== TMEM138 (Transmembrane protein 138) in Homo sapiens ==

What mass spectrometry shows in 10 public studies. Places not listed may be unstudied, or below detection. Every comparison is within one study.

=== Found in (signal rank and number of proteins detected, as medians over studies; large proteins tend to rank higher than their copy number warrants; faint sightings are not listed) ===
• MIA PaCa-2 cells  #3700 of 8600 (1 study)
• induced pluripotent stem cells  #4300 of 7900 (1 study)
• A549 cells  #4800 of 7900 (1 study)
• PSN1 cells  #5900 of 8900 (1 study)
• SW1463 cells  #6000 of 8600 (1 study)

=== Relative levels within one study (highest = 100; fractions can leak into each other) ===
• A3 cells 100, CCRF-SB cells 100, TALL-104 cells 94, MOLT-17 cells 73, down to TANOUE cells 24
• fractions of MDA-MB-231 cells: large extracellular vesicles 100, motile vesicles 54, blebbisomes 40, small extracellular vesicles 24

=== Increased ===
• human Calu-3 lung adenocarcinoma cells | ancestral SARS-CoV-2 (3 days) vs not infected | 1.6x (n=3)
• human Calu-3 lung adenocarcinoma cells | alpha variant SARS-CoV-2 (3 days) vs not infected | 1.4x (n=3)
• human induced pluripotent stem cells differentiated into keratinocytes in culture | passage 0 vs day 17 of differentiation | 2.1x (n=5)

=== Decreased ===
• human HEK293T cells | chronic heat stress 39 °C for 1 day vs 37 °C, wild type | 1.8x (n=3)
• human Huh7.5 hepatoma cells transduced with lentivirus | dengue virus 2 infection vs mock, in empty-vector control cells | 2.9x (n=5)

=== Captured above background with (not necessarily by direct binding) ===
• BirA*-FLAG bait BioID streptavidin pull-downs from human Flp-In T-REx 293 cells | Kir2.1 wild-type BioID vs transmembrane control BioID | quantified only in Kir2.1 WT (n=3)

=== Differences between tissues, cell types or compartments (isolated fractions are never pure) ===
• extracellular vesicles from human MDA-MB-231 breast cancer cells | MoVes vs small EVs | 2.3x higher (n=3)